Title: EGM_07163 – isoleucine--tRNA ligase in Macaca fascicularis

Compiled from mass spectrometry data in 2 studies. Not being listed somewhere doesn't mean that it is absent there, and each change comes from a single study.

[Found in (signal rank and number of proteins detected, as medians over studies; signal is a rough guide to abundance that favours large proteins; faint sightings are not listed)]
- cerebral cortex	#1200 of 5300 (1 study)
- liver	#1100 of 4300 (1 study)
- spinal cord	#1300 of 5200 (1 study)